**Mus musculus Solute carrier family 25 member 32 (Slc25a32) [Q8BMG8]**

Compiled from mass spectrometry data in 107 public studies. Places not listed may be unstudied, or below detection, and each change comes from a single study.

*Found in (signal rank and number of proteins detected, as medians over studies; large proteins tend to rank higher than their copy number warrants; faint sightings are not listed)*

* brown adipose tissue	#1600 of 4600 (9 studies, middle half 1300 to 2200)
* adipose tissue	#2500 of 6500 (1 study)
* gastric epithelial cells	#2200 of 4400 (1 study)
* hepatocytes	#2900 of 7100 (2 studies, 2700 to 3000)
* small intestine	#2800 of 6900 (1 study)
* hepatoma cells	#3500 of 8600 (1 study)
* BV-2 cells	#3200 of 7100 (2 studies, 3100 to 3300)
* C2C12 cells	#3000 of 6100 (2 studies, 1200 to 4800)
* retina	#3100 of 6100 (1 study)
* cardiomyocytes	#3000 of 5800 (2 studies, 2800 to 3200)
* J774A.1 cells	#3200 of 5900 (1 study)
* C2C12 myotubes	#3100 of 5300 (2 studies, 2400 to 3800)
* Hepa 1-6 cells	#4100 of 7800 (1 study)
* colon epithelial cells	#3200 of 4700 (1 study)
* cortex	#3900 of 6700 (1 study)
* liver sinusoidal endothelial cells	#3900 of 6500 (1 study)
* embryonic fibroblasts	#4400 of 8500 (4 studies, 3800 to 5500)
* CD8+ T cells	#4000 of 7000 (6 studies, 3300 to 4800)
* kidney	#4100 of 7000 (4 studies, 1600 to 5300)
* heart	#3800 of 5900 (3 studies, 3100 to 4500)
* liver	#4100 of 6800 (20 studies, middle half 3200 to 4500)
* Neuro-2a cells	#4200 of 7200 (2 studies, 3500 to 5000)
* kidney tubules	#4000 of 6600 (1 study)
* dorsal root ganglion	#4700 of 8800 (2 studies, 4500 to 4900)
* cancer-associated fibroblasts	#3800 of 5500 (1 study)
* stomach	#4500 of 7700 (1 study)
* prefrontal cortex	#4000 of 6200 (1 study)
* cerebral cortex	#4200 of 6600 (1 study)
* pancreatic islets	#4800 of 8500 (2 studies, 3900 to 5700)
* N9 microglia	#4200 of 6300 (1 study)
* cultured microglia	#4400 of 7000 (1 study)
* NSC-34 cells	#4200 of 6300 (1 study)
* subcutaneous adipose tissue	#4900 of 8700 (1 study)
* immortalized bone marrow-derived macrophages	#4200 of 6300 (1 study)
* hippocampus	#4400 of 6800 (3 studies, 4100 to 4700)
* MIN6 cells	#4900 of 8300 (1 study)
* visceral adipose tissue	#5100 of 8700 (1 study)
* thoracic aorta	#4900 of 7900 (1 study)
* brain	#4600 of 6900 (8 studies, middle half 3300 to 4800)
* cerebellum	#4700 of 6900 (1 study)
* somites	#4900 of 7500 (1 study)
* hippocampal neurons	#5100 of 8000 (1 study)
* striatum	#5300 of 8300 (2 studies, 4700 to 5800)
* activated B cells	#5200 of 7800 (2 studies, 4500 to 5900)
* IMG microglial cells	#5500 of 8100 (1 study)
* fibroblasts	#5500 of 7900 (1 study)
* lung	#5800 of 8800 (2 studies, 5200 to 6500)
* primary neurons	#6100 of 9200 (1 study)
* thalamus	#6100 of 8800 (1 study)
* colon	#6400 of 9400 (2 studies, 6000 to 6800)

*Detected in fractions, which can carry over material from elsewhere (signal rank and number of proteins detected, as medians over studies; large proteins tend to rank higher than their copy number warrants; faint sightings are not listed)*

* brown adipose tissue, mitochondria	#1100 of 4300 (1 study)

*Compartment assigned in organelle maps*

* mitochondrion	liver

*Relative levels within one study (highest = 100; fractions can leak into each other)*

* BV-2 cells 100, cultured microglia 35, microglia 13
* fractions of 4T1 cells: motile vesicles 100, blebbisomes 80, 2800 g pellet 45, large extracellular vesicles 8

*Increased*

* activated vs naive [primary B cells from mouse lymph nodes]: 1.9x (n=3)
* anti-IgM + anti-CD40 (40 h) vs naive [B cells purified from lymph nodes of adult C57BL/6 mice]: 1.7x (n=3)
* anti-IgM + anti-CD40 + IL-4 (40 h) vs naive [B cells purified from lymph nodes of adult C57BL/6 mice]: 1.9x (n=3)
* anti-IgM + IL-4 (40 h) vs naive [B cells purified from lymph nodes of adult C57BL/6 mice]: 1.7x (n=3)
* Compound 27 Elovl1 inhibitor (7 days) vs vehicle [membrane fraction of bone marrow cells from INR leukemic mice co-cultured with bone marrow endothelial cells]: 1.6x (n=3)
* 4 weeks vs 1 week of age [brain of C57BL/6J mice]: 1.9x (n=9)
* CD3/CD28 activation for 24 h vs non-stimulated, empty vector [primary CD4+ T cells from mice transduced with an empty vector]: 2.7x (n=4)
* CD3/CD28 activation for 48 h vs non-stimulated, empty vector [primary CD4+ T cells from mice transduced with an empty vector]: 3.2x (n=4)
* CD3/CD28 stimulation for 48 h vs not stimulated, Foxk1 knockout [CD8+ T cells from wild-type mice]: 1.7x (n=4)
* CYLD-deficient vs wild-type, day 3 of reprogramming [mouse embryonic fibroblasts and early iPSC colonies during reprogramming with Yamanaka factors]: 2x (n=3)
* CYLD-deficient vs wild-type, day 4 of reprogramming [mouse embryonic fibroblasts and early iPSC colonies during reprogramming with Yamanaka factors]: 2.1x (n=3)
* 4 weeks vs 1 week of age [kidney of C57BL/6J mice]: 1.8x (n=10)
* IMT vs vehicle, both on a chow diet [ultrapure mitochondria isolated from liver of adult male C57BL/6N mice on a chow diet]: 1.6x (n=3)
* zygotene vs leptotene spermatocytes [sorted male germ cells from mouse testis]: 3.1x (n=3)
* cold (5 °C) vs thermoneutral (30 °C), 3 weeks [subcutaneous white adipose tissue of male C57BL/6J mice]: 2.5x (n=5)

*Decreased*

* sorafenib vs DMSO [C2C12 mouse myotubes]: 3.3x (n=3)
* wild-type C. rodentium-attached cells (6 dpi) vs uninfected [EpCAM+ colonic epithelial cells sorted from distal colon of C57BL/6 mice]: 1.3x (n=3)
* Usp30 knockout vs wild type, IL-2 maintained [in vitro activated cytotoxic T lymphocytes from mouse, maintained in IL-2]: 5.2x (n=4)
* Usp30 knockout vs wild type, both restimulated with anti-CD3 for 4.5 h [in vitro activated cytotoxic T lymphocytes from mouse, maintained in IL-2]: 3.8x (n=4)
* Usp30 knockout vs wild type, both restimulated with anti-CD3 for 4.5 h plus cycloheximide [in vitro activated cytotoxic T lymphocytes from mouse, maintained in IL-2]: 2.4x (n=4)
* hepatocyte Tsc1 knockout with RagA GTP vs wild type [livers of adult female mice after 24 h fasting]: 1.3x (n=4)
* hepatocyte-specific Atg7 knockout vs control [cytoplasmic fraction of livers from 3-month-old C57BL/6 mice]: 1.7x
* tirapazamine-resistant subline (kept in 5 µM tirapazamine) vs parental line [mouse MH22a hepatoma cells]: 1.5x (n=3)

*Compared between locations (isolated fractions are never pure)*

* MoVes vs small EVs [extracellular vesicles from mouse 4T1 breast cancer cells]: quantified only in MoVes (n=3)
* MoVes vs large EVs [extracellular vesicles from mouse 4T1 breast cancer cells]: 10x higher (n=3)
* lung vs kidney [Mus musculus]: 1.7x lower (n=3)
* somites vs anterior PSM [Mus musculus]: 6.4x higher (n=3)